Title: AMP deaminase (PF3D7_1329400) in Plasmodium falciparum [Q8IE53]

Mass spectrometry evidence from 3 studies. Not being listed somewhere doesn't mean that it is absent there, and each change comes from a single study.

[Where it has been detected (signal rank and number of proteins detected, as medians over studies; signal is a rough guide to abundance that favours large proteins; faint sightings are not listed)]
asexual blood stage (Plasmodium falciparum with Homo sapiens) — no. 2100 of 5900 (1 study)
gametocytes — no. 2400 of 4300 (1 study)
cultured cells — no. 2400 of 3800 (2 studies, 2300 to 2500)